nrd1, Ribonucleoside-diphosphate reductase alpha chain, Rhizobium favelukesii

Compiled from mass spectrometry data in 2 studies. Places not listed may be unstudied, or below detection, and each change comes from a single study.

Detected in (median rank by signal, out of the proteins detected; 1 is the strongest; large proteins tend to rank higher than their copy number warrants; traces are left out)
- cultured cells; #370 of 3300 (1 study)

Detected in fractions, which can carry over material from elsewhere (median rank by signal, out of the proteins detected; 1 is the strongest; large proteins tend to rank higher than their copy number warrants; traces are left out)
- cultured cells, membranes; #130 of 2800 (1 study)
- cultured cells, cytosol; #180 of 1800 (1 study)